gltD (Glutamate synthase small chain), Pseudomonas aeruginosa

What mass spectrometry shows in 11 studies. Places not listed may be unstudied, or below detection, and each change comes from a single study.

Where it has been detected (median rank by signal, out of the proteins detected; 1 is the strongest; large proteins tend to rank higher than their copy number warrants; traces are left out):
cultured cells — rank 1100 of 3500 (8 studies, middle half 960 to 1300)
cultured cells (Pseudomonas aeruginosa with Pseudomonas phage WCHPA-P1) — rank 1100 of 3400 (1 study)
cultured cells (Pseudomonas aeruginosa with Pseudomonas phage phiKZ) — rank 1100 of 3000 (2 studies, 1000 to 1200)
pellicle biofilm — rank 1200 of 1800 (1 study)
intracellular in epithelial cells (Pseudomonas aeruginosa with Homo sapiens) — rank 2200 of 4200 (1 study)

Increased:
Pseudomonas aeruginosa UCBPP-PA14 cells in MOPS minimal medium | nutrient-replete growth vs 48 h nitrogen starvation | 3-fold (n=4)